Small-molecule profile of whole Duponchelia fovealis caterpillars sprayed with saline control

Third-instar caterpillars of the strawberry pest moth Duponchelia fovealis were kept on strawberry leaves after a mock spray of saline with Tween 80, the carrier used for fungal spores. After seven days the whole larvae were frozen and ground, and polar metabolites were extracted with methanol, chloroform and water. The extracts were derivatised and profiled by gas chromatography with time-of-flight mass spectrometry, with compounds named by spectral library matching.

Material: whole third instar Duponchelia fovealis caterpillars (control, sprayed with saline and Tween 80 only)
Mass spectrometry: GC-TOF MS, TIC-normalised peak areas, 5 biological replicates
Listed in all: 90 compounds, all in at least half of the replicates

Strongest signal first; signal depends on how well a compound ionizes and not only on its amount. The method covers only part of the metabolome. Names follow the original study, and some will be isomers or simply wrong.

Glycerol; Glucose; Gulonic acid; Mannose; Glutamine; Alanine; Pyroglutamic acid; Succinic acid; Glycine; Citric acid; Serine; Ribitol; Threonine.
Methyl phosphate; Glycerol 3-phosphate; Myo-inositol 1-phosphate; Proline; Histidine; Isoleucine; Glyceryl glycoside; Lysine; Valine; Malic acid; Hypoxanthine; 2-Hydroxyglutaric acid; Glutamic acid.
Aspartic acid; Lactic acid; Urea; Talose; Erythritol; GABA; myo-Inositol; MG 16:0; Lanthionine; Inosine; Monostearin; Phenylalanine; Methyl galactoside.
Asparagine; Palmitic acid; Mannitol; Fumaric acid; Uracil; Ethyl glucoside; Glyceric acid; Putrescine; Hexose phosphate; 2-Oxoglutaric acid; Formamide; Galactaric acid; Tryptophan.
Xylose; Gallic acid; Guanosine; Erythronic acid; Aminomalonic acid; Adenine; Tyrosine; Galactose; Uridine; 1,3-Butanediol; Cysteine; Tagatofuranose; Galacturonic acid.
Fucose; Acetic acid; Leucine; 2-Methylpropanetriol; AMP; 1,2,3-Butanetriol; Ornithine; Malonic acid; 5-Methyluridine; Ethanimidic acid; 2-Keto-D-gluconic acid; UMP; Cystathionine.
Guanine; Adenosine; Pyruvic acid; Homoserine; Pseudouridine; N-Acetylglucosamine; alpha-Methyltyrosine; Arabinopyranose; 2-Pyrrolidinone; Isoxanthopterin; Pipecolic acid; 4-Hydroxybenzoic acid.

Free glycerol and glucose head the list, followed by gulonic acid, mannose and amino acids such as glutamine, alanine, glycine and serine, and by the citric-acid-cycle intermediates citrate and succinate. Whole larvae include gut contents, so some plant-derived compounds such as gallic acid may come from the strawberry leaf diet.